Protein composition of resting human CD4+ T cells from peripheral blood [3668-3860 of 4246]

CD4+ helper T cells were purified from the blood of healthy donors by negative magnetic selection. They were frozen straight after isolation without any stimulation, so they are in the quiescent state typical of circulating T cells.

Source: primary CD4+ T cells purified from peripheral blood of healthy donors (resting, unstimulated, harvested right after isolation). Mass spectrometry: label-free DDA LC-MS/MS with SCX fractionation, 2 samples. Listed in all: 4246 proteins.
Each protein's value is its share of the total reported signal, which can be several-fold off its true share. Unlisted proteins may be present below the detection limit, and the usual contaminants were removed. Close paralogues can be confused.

Rank	Gene or accession	Description	Abundance (ppm)	Detected in
3668	ARM10_HUMANArmadillorepeat-containingpro	Armadillo repeat-containing protein 10	2	1/2
3669	Importin-8		1.9	1/2
3670	GOGB1_HUMANGolginsubfamilyBmember1	Golgin subfamily B member 1	1.9	1/2
3671	MRGBP_HUMANMRG/MORF4L-bindingprotein	MRG/MORF4L-binding protein	1.9	1/2
3672	LENG1_HUMANLeukocytereceptorclustermembe	Leukocyte receptor cluster member 1	1.9	1/2
3673	CCD43_HUMANCoiled-coildomain-containingp	Coiled-coil domain-containing protein 43	1.9	2/2
3674	CDK12_HUMANCyclin-dependentkinase12	Cyclin-dependent kinase 12	1.9	1/2
3675	ERCC2_HUMANGeneraltranscriptionandDNArep	General transcription and DNA repair factor IIH helicase subunit XPD	1.9	1/2
3676	MED28_HUMANMediatorofRNApolymeraseIItran	Mediator of RNA polymerase II transcription subunit 28	1.9	1/2
3677	AT2B1_HUMANPlasmamembranecalcium-transpo	Plasma membrane calcium-transporting ATPase 1	1.9	1/2
3678	LOX15_HUMANArachidonate15-lipoxygenase	Arachidonate 15-lipoxygenase	1.9	1/2
3679	INP4B_HUMANInositolpolyphosphate4-phosph	Inositol polyphosphate 4-phosphatase type II	1.9	1/2
3680	GOSR2_HUMANGolgiSNAPreceptorcomplexmembe	Golgi SNAP receptor complex member 2	1.9	1/2
3681	ASNS_HUMANAsparaginesynthetase[glutamine	Asparagine synthetase [glutamine-hydrolyzing]	1.9	1/2
3682	PMGE_HUMANBisphosphoglyceratemutase	Bisphosphoglycerate mutase	1.9	1/2
3683	NCF2_HUMANNeutrophilcytosolfactor2	Neutrophil cytosol factor 2	1.9	2/2
3684	BORC6_HUMANBLOC-1-relatedcomplexsubunit6	BLOC-1-related complex subunit 6	1.9	1/2
3685	P33MX_HUMANPutativemonooxygenasep33MONOX	Putative monooxygenase p33MONOX	1.9	1/2
3686	ANM9_HUMANProteinarginineN-methyltransfe	Protein arginine N-methyltransferase 9	1.9	2/2
3687	NFIC_HUMANNuclearfactor1C-type	Nuclear factor 1 C-type	1.9	1/2
3688	IRF2_HUMANInterferonregulatoryfactor2	Interferon regulatory factor 2	1.9	1/2
3689	CCD91_HUMANCoiled-coildomain-containingp	Coiled-coil domain-containing protein 91	1.9	1/2
3690	SYNJ2_HUMANSynaptojanin-2	Synaptojanin-2	1.8	1/2
3691	OXLD1_HUMANOxidoreductase-likedomain-con	Oxidoreductase-like domain-containing protein 1	1.8	1/2
3692	NUCG_HUMANEndonucleaseG	Endonuclease G, mitochondrial	1.8	1/2
3693	CCD97_HUMANCoiled-coildomain-containingp	Coiled-coil domain-containing protein 97	1.8	1/2
3694	RABE2_HUMANRabGTPase-bindingeffectorprot	Rab GTPase-binding effector protein 2	1.8	1/2
3695	TAF7_HUMANTranscriptioninitiationfactorT	Transcription initiation factor TFIID subunit 7	1.8	1/2
3696	8ODP_HUMAN7	7,8-dihydro-8-oxoguanine triphosphatase	1.8	1/2
3697	UIF_HUMANUAP56-interactingfactor	UAP56-interacting factor	1.8	1/2
3698	LAR4B_HUMANLa-relatedprotein4B	La-related protein 4B	1.8	1/2
3699	ZBT7B_HUMANZincfingerandBTBdomain-contai	Zinc finger and BTB domain-containing protein 7B	1.8	1/2
3700	Anoctamin-6		1.8	1/2
3701	KAP1_HUMANcAMP-dependentproteinkinasetyp	cAMP-dependent protein kinase type I-beta regulatory subunit	1.8	1/2
3702	BCL9_HUMANB-cellCLL/lymphoma9protein	B-cell CLL/lymphoma 9 protein	1.8	1/2
3703	MCE1_HUMANmRNA-cappingenzyme	mRNA-capping enzyme	1.8	1/2
3704	TM40L_HUMANMitochondrialimportreceptorsu	Mitochondrial import receptor subunit TOM40B	1.8	1/2
3705	PLCL2_HUMANInactivephospholipaseC-likepr	Inactive phospholipase C-like protein 2	1.8	1/2
3706	RDH13_HUMANRetinoldehydrogenase13	Retinol dehydrogenase 13	1.8	1/2
3707	KBTBB_HUMANKelchrepeatandBTBdomain-conta	Kelch repeat and BTB domain-containing protein 11	1.8	1/2
3708	NUPL2_HUMANNucleoporin-likeprotein2	Nucleoporin-like protein 2	1.8	2/2
3709	NUMB_HUMANProteinnumbhomolog	Protein numb homolog	1.8	1/2
3710	VPS36_HUMANVacuolarprotein-sorting-assoc	Vacuolar protein-sorting-associated protein 36	1.8	2/2
3711	ZNFX1_HUMANNFX1-typezincfinger-containin	NFX1-type zinc finger-containing protein 1	1.8	2/2
3712	TASP1_HUMANThreonineaspartase1	Threonine aspartase 1	1.8	1/2
3713	RRF2M_HUMANRibosome-releasingfactor2	Ribosome-releasing factor 2, mitochondrial	1.8	1/2
3714	RPAC2_HUMANDNA-directedRNApolymerasesIan	DNA-directed RNA polymerases I and III subunit RPAC2	1.8	1/2
3715	RAD9A_HUMANCellcyclecheckpointcontrolpro	Cell cycle checkpoint control protein RAD9A	1.8	1/2
3716	ZN658_HUMANZincfingerprotein658	Zinc finger protein 658	1.8	1/2
3717	PLD3_HUMANPhospholipaseD3	Phospholipase D3	1.8	2/2
3718	CLP1_HUMANPolyribonucleotide5'-hydroxyl-	Polyribonucleotide 5-hydroxyl-kinase Clp1	1.8	1/2
3719	KAT8_HUMANHistoneacetyltransferaseKAT8	Histone acetyltransferase KAT8	1.8	1/2
3720	UGDH_HUMANUDP-glucose6-dehydrogenase	UDP-glucose 6-dehydrogenase	1.7	1/2
3721	S2540_HUMANSolutecarrierfamily25member40	Solute carrier family 25 member 40	1.7	1/2
3722	M3K5_HUMANMitogen-activatedproteinkinase	Mitogen-activated protein kinase kinase kinase 5	1.7	1/2
3723	CDK13_HUMANCyclin-dependentkinase13	Cyclin-dependent kinase 13	1.7	1/2
3724	MED8_HUMANMediatorofRNApolymeraseIItrans	Mediator of RNA polymerase II transcription subunit 8	1.7	1/2
3725	FA45B_HUMANPutativeproteinFAM45B	Putative protein FAM45B	1.7	1/2
3726	EHMT1_HUMANHistone-lysineN-methyltransfe	Histone-lysine N-methyltransferase EHMT1	1.7	1/2
3727	WASH3_HUMANPutativeWASproteinfamilyhomol	Putative WAS protein family homolog 3	1.7	1/2
3728	SCOC_HUMANShortcoiled-coilprotein	Short coiled-coil protein	1.7	1/2
3729	YAF2_HUMANYY1-associatedfactor2	YY1-associated factor 2	1.7	1/2
3730	P52K_HUMAN52kDarepressoroftheinhibitorof	52 kDa repressor of the inhibitor of the protein kinase	1.7	1/2
3731	AUP1_HUMANAncientubiquitousprotein1	Ancient ubiquitous protein 1	1.7	1/2
3732	ELP5_HUMANElongatorcomplexprotein5	Elongator complex protein 5	1.7	1/2
3733	TRI33_HUMANE3ubiquitin-proteinligaseTRIM	E3 ubiquitin-protein ligase TRIM33	1.7	1/2
3734	VATD_HUMANV-typeprotonATPasesubunitD	V-type proton ATPase subunit D	1.7	1/2
3735	CFDP1_HUMANCraniofacialdevelopmentprotei	Craniofacial development protein 1	1.7	1/2
3736	CREL2_HUMANCysteine-richwithEGF-likedoma	Cysteine-rich with EGF-like domain protein 2	1.7	1/2
3737	ERI3_HUMANERI1exoribonuclease3	ERI1 exoribonuclease 3	1.7	1/2
3738	COG8_HUMANConservedoligomericGolgicomple	Conserved oligomeric Golgi complex subunit 8	1.7	1/2
3739	MBD3_HUMANMethyl-CpG-bindingdomainprotei	Methyl-CpG-binding domain protein 3	1.7	2/2
3740	PAAF1_HUMANProteasomalATPase-associatedf	Proteasomal ATPase-associated factor 1	1.7	1/2
3741	PTPRE_HUMANReceptor-typetyrosine-protein	Receptor-type tyrosine-protein phosphatase epsilon	1.7	1/2
3742	CD38_HUMANADP-ribosylcyclase/cyclicADP-r	ADP-ribosyl cyclase/cyclic ADP-ribose hydrolase 1	1.7	1/2
3743	MTMRC_HUMANMyotubularin-relatedprotein12	Myotubularin-related protein 12	1.7	1/2
3744	WAC_HUMANWWdomain-containingadapterprote	WW domain-containing adapter protein with coiled-coil	1.7	1/2
3745	HDAC3_HUMANHistonedeacetylase3	Histone deacetylase 3	1.7	1/2
3746	B3GA3_HUMANGalactosylgalactosylxylosylpr	Galactosylgalactosylxylosylprotein 3-beta-glucuronosyltransferase 3	1.7	1/2
3747	LUC7L_HUMANPutativeRNA-bindingproteinLuc	Putative RNA-binding protein Luc7-like 1	1.7	1/2
3748	L2GL1_HUMANLethal(2)giantlarvaeproteinho	Lethal(2) giant larvae protein homolog 1	1.7	1/2
3749	S12A6_HUMANSolutecarrierfamily12member6	Solute carrier family 12 member 6	1.7	2/2
3750	PBX2_HUMANPre-B-cellleukemiatranscriptio	Pre-B-cell leukemia transcription factor 2	1.7	1/2
3751	NCF1C_HUMANPutativeneutrophilcytosolfact	Putative neutrophil cytosol factor 1C	1.7	1/2
3752	AROS_HUMANActiveregulatorofSIRT1	Active regulator of SIRT1	1.6	1/2
3753	RABL3_HUMANRab-likeprotein3	Rab-like protein 3	1.6	1/2
3754	S2546_HUMANSolutecarrierfamily25member46	Solute carrier family 25 member 46	1.6	1/2
3755	KLF2_HUMANKrueppel-likefactor2	Krueppel-like factor 2	1.6	1/2
3756	TACC1_HUMANTransformingacidiccoiled-coil	Transforming acidic coiled-coil-containing protein 1	1.6	1/2
3757	INPP_HUMANInositolpolyphosphate1-phospha	Inositol polyphosphate 1-phosphatase	1.6	1/2
3758	TCEA3_HUMANTranscriptionelongationfactor	Transcription elongation factor A protein 3	1.6	1/2
3759	PLCC_HUMAN1-acyl-sn-glycerol-3-phosphate	1-acyl-sn-glycerol-3-phosphate acyltransferase gamma	1.6	1/2
3760	PTPRA_HUMANReceptor-typetyrosine-protein	Receptor-type tyrosine-protein phosphatase alpha	1.6	1/2
3761	SYTM_HUMANThreonine--tRNAligase	Threonine--tRNA ligase, mitochondrial	1.6	2/2
3762	MBLC2_HUMANMetallo-beta-lactamasedomain-	Metallo-beta-lactamase domain-containing protein 2	1.6	1/2
3763	TPPC4_HUMANTraffickingproteinparticlecom	Trafficking protein particle complex subunit 4	1.6	1/2
3764	PEX3_HUMANPeroxisomalbiogenesisfactor3	Peroxisomal biogenesis factor 3	1.6	1/2
3765	PHF11_HUMANPHDfingerprotein11	PHD finger protein 11	1.6	1/2
3766	Caspase-10		1.6	1/2
3767	KPBB_HUMANPhosphorylasebkinaseregulatory	Phosphorylase b kinase regulatory subunit beta	1.6	2/2
3768	RICTR_HUMANRapamycin-insensitivecompanio	Rapamycin-insensitive companion of mTOR	1.6	1/2
3769	RT06_HUMAN28SribosomalproteinS6	28S ribosomal protein S6, mitochondrial	1.6	1/2
3770	AAKG1_HUMAN5'-AMP-activatedproteinkinase	5-AMP-activated protein kinase subunit gamma-1	1.6	1/2
3771	RBG1L_HUMANRabGTPase-activatingprotein1-	Rab GTPase-activating protein 1-like	1.6	1/2
3772	TPC2L_HUMANTraffickingproteinparticlecom	Trafficking protein particle complex subunit 2-like protein	1.6	1/2
3773	ENOF1_HUMANMitochondrialenolasesuperfami	Mitochondrial enolase superfamily member 1	1.6	1/2
3774	ELMD2_HUMANELMOdomain-containingprotein2	ELMO domain-containing protein 2	1.6	1/2
3775	AMRP_HUMANAlpha-2-macroglobulinreceptor-	Alpha-2-macroglobulin receptor-associated protein	1.6	1/2
3776	UB2E1_HUMANUbiquitin-conjugatingenzymeE2	Ubiquitin-conjugating enzyme E2 E1	1.6	1/2
3777	WDR70_HUMANWDrepeat-containingprotein70	WD repeat-containing protein 70	1.6	1/2
3778	GGA1_HUMANADP-ribosylationfactor-binding	ADP-ribosylation factor-binding protein GGA1	1.6	1/2
3779	BORC7_HUMANBLOC-1-relatedcomplexsubunit7	BLOC-1-related complex subunit 7	1.6	1/2
3780	TBD2B_HUMANTBC1domainfamilymember2B	TBC1 domain family member 2B	1.6	1/2
3781	ERMP1_HUMANEndoplasmicreticulummetallope	Endoplasmic reticulum metallopeptidase 1	1.5	1/2
3782	KLF3_HUMANKrueppel-likefactor3	Krueppel-like factor 3	1.5	1/2
3783	LSM12_HUMANProteinLSM12homolog	Protein LSM12 homolog	1.5	1/2
3784	DHCR7_HUMAN7-dehydrocholesterolreductase	7-dehydrocholesterol reductase	1.5	1/2
3785	TSR2_HUMANPre-rRNA-processingproteinTSR2	Pre-rRNA-processing protein TSR2 homolog	1.5	1/2
3786	SLAF5_HUMANSLAMfamilymember5	SLAM family member 5	1.5	1/2
3787	BORC8_HUMANBLOC-1-relatedcomplexsubunit8	BLOC-1-related complex subunit 8	1.5	1/2
3788	SETMR_HUMANHistone-lysineN-methyltransfe	Histone-lysine N-methyltransferase SETMAR	1.5	1/2
3789	ALG12_HUMANDol-P-Man:Man(7)GlcNAc(2)-PP-	Dol-P-Man:Man(7)GlcNAc(2)-PP-Dol alpha-1,6-mannosyltransferase	1.5	1/2
3790	E9PP27	Reticulocalbin-1	1.5	1/2
3791	IKKA_HUMANInhibitorofnuclearfactorkappa-	Inhibitor of nuclear factor kappa-B kinase subunit alpha	1.5	1/2
3792	TDIF1_HUMANDeoxynucleotidyltransferasete	Deoxynucleotidyltransferase terminal-interacting protein 1	1.5	1/2
3793	DNS2A_HUMANDeoxyribonuclease-2-alpha	Deoxyribonuclease-2-alpha	1.5	1/2
3794	SURF2_HUMANSurfeitlocusprotein2	Surfeit locus protein 2	1.5	1/2
3795	TBCK_HUMANTBCdomain-containingproteinkin	TBC domain-containing protein kinase-like protein	1.5	1/2
3796	MED22_HUMANMediatorofRNApolymeraseIItran	Mediator of RNA polymerase II transcription subunit 22	1.5	1/2
3797	SI1L1_HUMANSignal-inducedproliferation-a	Signal-induced proliferation-associated 1-like protein 1	1.5	1/2
3798	ARP5_HUMANActin-relatedprotein5	Actin-related protein 5	1.5	1/2
3799	F8VP50	Aldehyde dehydrogenase, mitochondrial	1.5	1/2
3800	MLF2_HUMANMyeloidleukemiafactor2	Myeloid leukemia factor 2	1.5	2/2
3801	NHLC2_HUMANNHLrepeat-containingprotein2	NHL repeat-containing protein 2	1.5	2/2
3802	TCF25_HUMANTranscriptionfactor25	Transcription factor 25	1.5	1/2
3803	NLRX1_HUMANNLRfamilymemberX1	NLR family member X1	1.5	1/2
3804	TM222_HUMANTransmembraneprotein222	Transmembrane protein 222	1.5	1/2
3805	COQ7_HUMAN5-demethoxyubiquinonehydroxyla	5-demethoxyubiquinone hydroxylase, mitochondrial	1.5	1/2
3806	RM03_HUMAN39SribosomalproteinL3	39S ribosomal protein L3, mitochondrial	1.5	1/2
3807	PP4R1_HUMANSerine/threonine-proteinphosp	Serine/threonine-protein phosphatase 4 regulatory subunit 1	1.5	1/2
3808	NOA1_HUMANNitricoxide-associatedprotein1	Nitric oxide-associated protein 1	1.5	1/2
3809	XPA_HUMANDNArepairproteincomplementingXP	DNA repair protein complementing XP-A cells	1.5	1/2
3810	PGTB1_HUMANGeranylgeranyltransferasetype	Geranylgeranyl transferase type-1 subunit beta	1.5	1/2
3811	CC186_HUMANCoiled-coildomain-containingp	Coiled-coil domain-containing protein 186	1.5	1/2
3812	ZHX2_HUMANZincfingersandhomeoboxesprotei	Zinc fingers and homeoboxes protein 2	1.5	1/2
3813	SFSWA_HUMANSplicingfactor	Splicing factor, suppressor of white-apricot homolog	1.4	1/2
3814	M3K2_HUMANMitogen-activatedproteinkinase	Mitogen-activated protein kinase kinase kinase 2	1.4	2/2
3815	OSBL3_HUMANOxysterol-bindingprotein-rela	Oxysterol-binding protein-related protein 3	1.4	1/2
3816	S100B_HUMANProteinS100-B	Protein S100-B	1.4	1/2
3817	GPHRB_HUMANGolgipHregulatorB	Golgi pH regulator B	1.4	1/2
3818	SUGP1_HUMANSURPandG-patchdomain-containi	SURP and G-patch domain-containing protein 1	1.4	1/2
3819	Nicastrin		1.4	1/2
3820	NDK3_HUMANNucleosidediphosphatekinase3	Nucleoside diphosphate kinase 3	1.4	1/2
3821	NO40_HUMANNucleolarproteinof40kDa	Nucleolar protein of 40 kDa	1.4	1/2
3822	C1TM_HUMANMonofunctionalC1-tetrahydrofol	Monofunctional C1-tetrahydrofolate synthase, mitochondrial	1.4	1/2
3823	TJAP1_HUMANTightjunction-associatedprote	Tight junction-associated protein 1	1.4	1/2
3824	CP135_HUMANCentrosomalproteinof135kDa	Centrosomal protein of 135 kDa	1.4	1/2
3825	F133B_HUMANProteinFAM133B	Protein FAM133B	1.4	1/2
3826	AR2BP_HUMANADP-ribosylationfactor-likepr	ADP-ribosylation factor-like protein 2-binding protein	1.4	1/2
3827	NUD16_HUMANU8snoRNA-decappingenzyme	U8 snoRNA-decapping enzyme	1.4	1/2
3828	GTR1_HUMANSolutecarrierfamily2	Solute carrier family 2, facilitated glucose transporter member 1	1.4	1/2
3829	CEIP2_HUMANCellsurfacehyaluronidase	Cell surface hyaluronidase	1.4	1/2
3830	RIPK3_HUMANReceptor-interactingserine/th	Receptor-interacting serine/threonine-protein kinase 3	1.4	1/2
3831	RING2_HUMANE3ubiquitin-proteinligaseRING	E3 ubiquitin-protein ligase RING2	1.4	1/2
3832	RINL_HUMANRasandRabinteractor-likeprotei	Ras and Rab interactor-like protein	1.4	1/2
3833	IFIT1_HUMANInterferon-inducedproteinwith	Interferon-induced protein with tetratricopeptide repeats 1	1.4	2/2
3834	RPP38_HUMANRibonucleasePproteinsubunitp3	Ribonuclease P protein subunit p38	1.4	1/2
3835	CF203_HUMANUncharacterizedproteinC6orf20	Uncharacterized protein C6orf203	1.4	1/2
3836	POTE1_HUMANProtectionoftelomeresprotein1	Protection of telomeres protein 1	1.4	1/2
3837	SC61G_HUMANProteintransportproteinSec61s	Protein transport protein Sec61 subunit gamma	1.4	1/2
3838	TBB4A_HUMANTubulinbeta-4Achain	Tubulin beta-4A chain	1.4	1/2
3839	CERS2_HUMANCeramidesynthase2	Ceramide synthase 2	1.4	1/2
3840	ATG4B_HUMANCysteineproteaseATG4B	Cysteine protease ATG4B	1.4	2/2
3841	CPTP_HUMANCeramide-1-phosphatetransferpr	Ceramide-1-phosphate transfer protein	1.4	1/2
3842	VRK3_HUMANInactiveserine/threonine-prote	Inactive serine/threonine-protein kinase VRK3	1.4	1/2
3843	PTGR3_HUMANProstaglandinreductase3	Prostaglandin reductase 3	1.4	1/2
3844	TF2H1_HUMANGeneraltranscriptionfactorIIH	General transcription factor IIH subunit 1	1.4	1/2
3845	UBL3_HUMANUbiquitin-likeprotein3	Ubiquitin-like protein 3	1.4	1/2
3846	BAP29_HUMANB-cellreceptor-associatedprot	B-cell receptor-associated protein 29	1.3	1/2
3847	ABHGA_HUMANPhosphatidylserinelipaseABHD1	Phosphatidylserine lipase ABHD16A	1.3	1/2
3848	INT12_HUMANIntegratorcomplexsubunit12	Integrator complex subunit 12	1.3	1/2
3849	EFHD1_HUMANEF-handdomain-containingprote	EF-hand domain-containing protein D1	1.3	1/2
3850	TF3A_HUMANTranscriptionfactorIIIA	Transcription factor IIIA	1.3	1/2
3851	Striatin-3		1.3	1/2
3852	SVIP_HUMANSmallVCP/p97-interactingprotei	Small VCP/p97-interacting protein	1.3	1/2
3853	TRI65_HUMANTripartitemotif-containingpro	Tripartite motif-containing protein 65	1.3	1/2
3854	SDS3_HUMANSin3histonedeacetylasecorepres	Sin3 histone deacetylase corepressor complex component SDS3	1.3	1/2
3855	MED4_HUMANMediatorofRNApolymeraseIItrans	Mediator of RNA polymerase II transcription subunit 4	1.3	1/2
3856	LGAT1_HUMANAcyl-CoA:lysophosphatidylglyc	Acyl-CoA:lysophosphatidylglycerol acyltransferase 1	1.3	1/2
3857	MCM4_HUMANDNAreplicationlicensingfactorM	DNA replication licensing factor MCM4	1.3	2/2
3858	RM30_HUMAN39SribosomalproteinL30	39S ribosomal protein L30, mitochondrial	1.3	1/2
3859	Syntaxin-8		1.3	1/2
3860	GGA2_HUMANADP-ribosylationfactor-binding	ADP-ribosylation factor-binding protein GGA2	1.3	1/2